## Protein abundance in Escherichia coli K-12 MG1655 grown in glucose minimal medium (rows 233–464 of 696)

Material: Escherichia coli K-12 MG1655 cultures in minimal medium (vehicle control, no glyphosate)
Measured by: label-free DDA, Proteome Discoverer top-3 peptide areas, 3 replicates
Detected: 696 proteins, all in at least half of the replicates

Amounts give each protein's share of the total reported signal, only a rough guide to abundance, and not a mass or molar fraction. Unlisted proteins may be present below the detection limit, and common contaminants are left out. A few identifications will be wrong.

gene	accession	protein	amount (ppm)
oppD	P76027	Oligopeptide transport ATP-binding protein OppD	610
pheS	P08312	Phenylalanine--tRNA ligase alpha subunit	610
aroG	P0AB91	Phospho-2-dehydro-3-deoxyheptonate aldolase, Phe-sensitive	590
hldD	P67910	ADP-L-glycero-D-manno-heptose-6-epimerase	580
rcsB	P0DMC7	Transcriptional regulatory protein RcsB	580
ydgA	P77804	Protein YdgA	580
cysS	P21888	Cysteine--tRNA ligase	570
guaC	P60560	GMP reductase	570
thrC	P00934	Threonine synthase	560
purM	P08178	Phosphoribosylformylglycinamidine cyclo-ligase	560
hisD	P06988	Histidinol dehydrogenase	560
talA	P0A867	Transaldolase A	550
ndh	P00393	Type II NADH:quinone oxidoreductase	540
glmS	P17169	Glutamine--fructose-6-phosphate aminotransferase [isomerizing]	540
sra	P68191	Stationary-phase-induced ribosome-associated protein	530
prlC	P27298	Oligopeptidase A	530
yggL	P38521	Uncharacterized protein YggL	530
ygiN	P0ADU2	Probable quinol monooxygenase YgiN	520
ppsA	P23538	Phosphoenolpyruvate synthase	520
gltD	P09832	Glutamate synthase [NADPH] small chain	520
rpmE	P0A7M9	Large ribosomal subunit protein bL31	520
pgl	P52697	6-phosphogluconolactonase	520
leuA	P09151	2-isopropylmalate synthase	510
fkpA	P45523	FKBP-type peptidyl-prolyl cis-trans isomerase FkpA	510
lepA	P60785	Elongation factor 4	510
bamC	P0A903	Outer membrane protein assembly factor BamC	510
upp	P0A8F0	Uracil phosphoribosyltransferase	510
gltX	P04805	Glutamate--tRNA ligase	500
yfbU	P0A8W8	UPF0304 protein YfbU	490
ybeZ	P0A9K3	PhoH-like protein	490
dapB	P04036	4-hydroxy-tetrahydrodipicolinate reductase	490
rpsQ	P0AG63	Small ribosomal subunit protein uS17	480
damX	P11557	Cell division protein DamX	480
csrA	P69913	Carbon storage regulator	470
sucB	P0AFG6	Dihydrolipoyllysine-residue succinyltransferase component of 2-oxoglutarate dehydrogenase complex	470
sodA	P00448	Superoxide dismutase [Mn]	470
adk	P69441	Adenylate kinase	470
ppa	P0A7A9	Inorganic pyrophosphatase	460
argH	P11447	Argininosuccinate lyase	460
dksA	P0ABS1	RNA polymerase-binding transcription factor DksA	450
osmY	P0AFH8	Osmotically-inducible protein Y	450
hns	P0ACF8	DNA-binding protein H-NS	450
pyrC	P05020	Dihydroorotase	450
iscS	P0A6B7	Cysteine desulfurase IscS	440
rne	P21513	Ribonuclease E	440
ykgM	P0A7N1	Large ribosomal subunit protein bL31B	440
cbpA	P36659	Curved DNA-binding protein	440
prs	P0A717	Ribose-phosphate pyrophosphokinase	430
acnB	P36683	Aconitate hydratase B	430
pal	P0A912	Peptidoglycan-associated lipoprotein	400
yjeI	P0AF70	Uncharacterized protein YjeI	400
dnaJ	P08622	Chaperone protein DnaJ	400
nfsB	P38489	Oxygen-insensitive NAD(P)H nitroreductase	400
lpoB	P0AB38	Penicillin-binding protein activator LpoB	400
gmhA	P63224	Phosphoheptose isomerase	400
acrA	P0AE06	Multidrug efflux pump subunit AcrA	400
nadE	P18843	NH(3)-dependent NAD(+) synthetase	390
secD	P0AG90	Protein translocase subunit SecD	390
oppC	P0AFH6	Oligopeptide transport system permease protein OppC	390
sucD	P0AGE9	Succinate--CoA ligase [ADP-forming] subunit alpha	390
yiaF	P0ADK0	Uncharacterized protein YiaF	390
tcyP	P77529	L-cystine transporter TcyP	380
tpx	P0A862	Thiol peroxidase	380
tolB	P0A855	Tol-Pal system protein TolB	370
ycfP	P0A8E1	UPF0227 protein YcfP	370
ispG	P62620	4-hydroxy-3-methylbut-2-en-1-yl diphosphate synthase (flavodoxin)	370
trpS	P00954	Tryptophan--tRNA ligase	370
exbB	P0ABU7	Biopolymer transport protein ExbB	370
deoB	P0A6K6	Phosphopentomutase	370
glf	P37747	UDP-galactopyranose mutase	370
yeeN	P0A8A2	Probable transcriptional regulatory protein YeeN	360
glnA	P0A9C5	Glutamine synthetase	360
hupA	P0ACF0	DNA-binding protein HU-alpha	360
mfd	P30958	Transcription-repair-coupling factor	360
yicC	P23839	Endoribonuclease YicC	360
manZ	P69805	PTS system mannose-specific EIID component	350
folE	P0A6T5	GTP cyclohydrolase 1	350
mscS	P0C0S1	Small-conductance mechanosensitive channel	340
accC	P24182	Biotin carboxylase	340
asd	P0A9Q9	Aspartate-semialdehyde dehydrogenase	340
rraA	P0A8R0	Regulator of ribonuclease activity A	330
gss	P0AES0	Bifunctional glutathionylspermidine synthetase/amidase	330
fhuA	P06971	Ferrichrome outer membrane transporter/phage receptor	330
mdh	P61889	Malate dehydrogenase	330
nlpD	P0ADA3	Murein hydrolase activator NlpD	320
rpsP	P0A7T3	Small ribosomal subunit protein bS16	320
gor	P06715	Glutathione reductase	320
pepP	P15034	Xaa-Pro aminopeptidase	320
mntH	P0A769	Divalent metal cation transporter MntH	320
ydcL	P64451	Uncharacterized lipoprotein YdcL	310
kdsA	P0A715	2-dehydro-3-deoxyphosphooctonate aldolase	310
clpX	P0A6H1	ATP-dependent Clp protease ATP-binding subunit ClpX	310
glgP	P0AC86	Glycogen phosphorylase	310
mdtF	P37637	Multidrug resistance protein MdtF	310
dolP	P64596	Outer membrane lipoprotein DolP	300
lolB	P61320	Outer-membrane lipoprotein LolB	300
pepT	P29745	Peptidase T	300
glmM	P31120	Phosphoglucosamine mutase	300
secA	P10408	Protein translocase subunit SecA	290
pntB	P0AB67	NAD(P) transhydrogenase subunit beta	290
argI	P04391	Ornithine carbamoyltransferase subunit I	290
rfbA	P37744	Glucose-1-phosphate thymidylyltransferase 1	290
rcsF	P69411	Outer membrane lipoprotein RcsF	290
ygiW	P0ADU5	Protein YgiW	290
yheO	P64624	Uncharacterized protein YheO	290
ptsH	P0AA04	Phosphocarrier protein HPr	280
cysP	P16700	Thiosulfate-binding protein	280
putA	P09546	Bifunctional protein PutA	280
glk	P0A6V8	Glucokinase	280
gyrB	P0AES6	DNA gyrase subunit B	280
rpiA	P0A7Z0	Ribose-5-phosphate isomerase A	280
fiu	P75780	Catecholate siderophore receptor Fiu	270
purU	P37051	Formyltetrahydrofolate deformylase	270
hslV	P0A7B8	ATP-dependent protease subunit HslV	270
proP	P0C0L7	Proline/betaine transporter	270
aroA	P0A6D3	3-phosphoshikimate 1-carboxyvinyltransferase	270
hisS	P60906	Histidine--tRNA ligase	270
ilvD	P05791	Dihydroxy-acid dehydratase	270
pheA	P0A9J8	Bifunctional chorismate mutase/prephenate dehydratase	260
corC	P0AE78	Magnesium and cobalt efflux protein CorC	260
ihfA	P0A6X7	Integration host factor subunit alpha	260
yjbJ	P68206	UPF0337 protein YjbJ	260
tyrS	P0AGJ9	Tyrosine--tRNA ligase	260
tmaR	P0A8M6	Pole-localizer protein TmaR	250
rplP	P0ADY7	Large ribosomal subunit protein uL16	250
rpiR	P0ACS7	HTH-type transcriptional regulator RpiR	250
trpB	P0A879	Tryptophan synthase beta chain	250
sucC	P0A836	Succinate--CoA ligase [ADP-forming] subunit beta	250
hflK	P0ABC7	Modulator of FtsH protease HflK	250
bamD	P0AC02	Outer membrane protein assembly factor BamD	250
greA	P0A6W5	Transcription elongation factor GreA	250
folD	P24186	Bifunctional protein FolD	250
map	P0AE18	Methionine aminopeptidase	250
lysU	P0A8N5	Lysine--tRNA ligase, heat inducible	250
dcrB	P0AEE1	Inner membrane lipoprotein DcrB	250
topA	P06612	DNA topoisomerase 1	240
metC	P06721	Cystathionine beta-lyase MetC	240
secG	P0AG99	Protein-export membrane protein SecG	240
ybhC	P46130	Putative acyl-CoA thioester hydrolase YbhC	240
metL	P00562	Bifunctional aspartokinase/homoserine dehydrogenase 2	240
fabF	P0AAI5	3-oxoacyl-[acyl-carrier-protein] synthase 2	240
ilvI	P00893	Acetolactate synthase isozyme 3 large subunit	240
ybgI	P0AFP6	GTP cyclohydrolase 1 type 2 homolog	240
rnb	P30850	Exoribonuclease 2	230
hisI	P06989	Histidine biosynthesis bifunctional protein HisIE	230
frmA	P25437	S-(hydroxymethyl)glutathione dehydrogenase	230
bglA	Q46829	6-phospho-beta-glucosidase BglA	230
nrdA	P00452	Ribonucleoside-diphosphate reductase 1 subunit alpha	230
uspE	P0AAC0	Universal stress protein E	220
feoB	P33650	Fe(2+) transporter FeoB	220
narL	P0AF28	Nitrate/nitrite response regulator protein NarL	220
appA	P07102	Phytase AppA	220
purD	P15640	Phosphoribosylamine--glycine ligase	220
nfuA	P63020	Fe/S biogenesis protein NfuA	220
rnr	P21499	Ribonuclease R	220
grxB	P0AC59	Glutaredoxin 2	220
ygfZ	P0ADE8	tRNA-modifying protein YgfZ	210
pgm	P36938	Phosphoglucomutase	210
sodB	P0AGD3	Superoxide dismutase [Fe]	210
suhB	P0ADG4	Nus factor SuhB	210
accA	P0ABD5	Acetyl-coenzyme A carboxylase carboxyl transferase subunit alpha	210
clpA	P0ABH9	ATP-dependent Clp protease ATP-binding subunit ClpA	210
murA	P0A749	UDP-N-acetylglucosamine 1-carboxyvinyltransferase	210
pmbA	P0AFK0	Metalloprotease PmbA	200
fklB	P0A9L3	FKBP-type 22 kDa peptidyl-prolyl cis-trans isomerase	200
nlpA	P04846	Lipoprotein 28	200
nusG	P0AFG0	Transcription termination/antitermination protein NusG	200
smpB	P0A832	SsrA-binding protein	200
ompR	P0AA16	DNA-binding dual transcriptional regulator OmpR	190
ftsY	P10121	Signal recognition particle receptor FtsY	190
pitA	P0AFJ7	Low-affinity inorganic phosphate transporter PitA	190
glnH	P0AEQ3	Glutamine-binding periplasmic protein	190
moaB	P0AEZ9	Molybdenum cofactor biosynthesis protein B	190
hdhA	P0AET8	7alpha-hydroxysteroid dehydrogenase	190
yajG	P0ADA5	Uncharacterized lipoprotein YajG	190
yibN	P0AG27	Uncharacterized protein YibN	190
ppiD	P0ADY1	Periplasmic chaperone PpiD	190
maoP	P0ADN2	Macrodomain Ori protein	190
poxB	P07003	Pyruvate dehydrogenase [ubiquinone]	190
metH	P13009	Methionine synthase	190
artI	P30859	Putative ABC transporter arginine-binding protein 2	190
prmB	P39199	Ribosomal protein uL3 glutamine methyltransferase	180
trxB	P0A9P4	Thioredoxin reductase	180
oppB	P0AFH2	Oligopeptide transport system permease protein OppB	180
proB	P0A7B5	Glutamate 5-kinase	170
fbaB	P0A991	Fructose-bisphosphate aldolase class 1	170
lptE	P0ADC1	LPS-assembly lipoprotein LptE	170
ilvE	P0AB80	Branched-chain-amino-acid aminotransferase	170
atpC	P0A6E6	ATP synthase epsilon chain	170
ssb	P0AGE0	Single-stranded DNA-binding protein	170
mdoG	P33136	Glucans biosynthesis protein G	170
gatZ	P0C8J8	D-tagatose-1,6-bisphosphate aldolase subunit GatZ	160
ydfG	P39831	NADP-dependent 3-hydroxy acid dehydrogenase YdfG	160
yidC	P25714	Membrane protein insertase YidC	160
trpE	P00895	Anthranilate synthase component 1	160
carA	P0A6F1	Carbamoyl phosphate synthase small chain	160
dsbA	P0AEG4	Thiol:disulfide interchange protein DsbA	160
hisF	P60664	Imidazole glycerol phosphate synthase subunit HisF	160
ybjQ	P0A8C1	UPF0145 protein YbjQ	160
htpX	P23894	Protease HtpX	160
rob	P0ACI0	Right origin-binding protein	160
pepA	P68767	Cytosol aminopeptidase	160
speA	P21170	Biosynthetic arginine decarboxylase	150
hchA	P31658	Protein/nucleic acid deglycase 1	150
ybiS	P0AAX8	Probable L,D-transpeptidase YbiS	150
hyaB	P0ACD8	Hydrogenase-1 large chain	150
ybiB	P30177	Uncharacterized protein YbiB	150
hemB	P0ACB2	Delta-aminolevulinic acid dehydratase	150
argS	P11875	Arginine--tRNA ligase	150
glgA	P0A6U8	Glycogen synthase	140
potD	P0AFK9	Spermidine/putrescine-binding periplasmic protein	140
glnB	P0A9Z1	Nitrogen regulatory protein P-II 1	140
aroF	P00888	Phospho-2-dehydro-3-deoxyheptonate aldolase, Tyr-sensitive	140
tolC	P02930	Outer membrane protein TolC	140
pncB	P18133	Nicotinate phosphoribosyltransferase	140
yedD	P31063	Uncharacterized lipoprotein YedD	130
ubiE	P0A887	Ubiquinone/menaquinone biosynthesis C-methyltransferase UbiE	130
yfdH	P77293	Prophage bactoprenol glucosyl transferase homolog	130
rpmD	P0AG51	Large ribosomal subunit protein uL30	130
sohB	P0AG14	Probable protease SohB	130
metB	P00935	Cystathionine gamma-synthase	130
yhhX	P46853	Uncharacterized oxidoreductase YhhX	130
yeiP	P0A6N8	Elongation factor P-like protein	130
yhiI	P37626	Uncharacterized protein YhiI	130
ffh	P0AGD7	Signal recognition particle protein	130
rhlB	P0A8J8	ATP-dependent RNA helicase RhlB	130
panB	P31057	3-methyl-2-oxobutanoate hydroxymethyltransferase	130
glmU	P0ACC7	Bifunctional protein GlmU	130
pflA	P0A9N4	Pyruvate formate-lyase 1-activating enzyme	120
asmA	P28249	Protein AsmA	120
metF	P0AEZ1	5,10-methylenetetrahydrofolate reductase	120
yhgF	P46837	Protein YhgF	120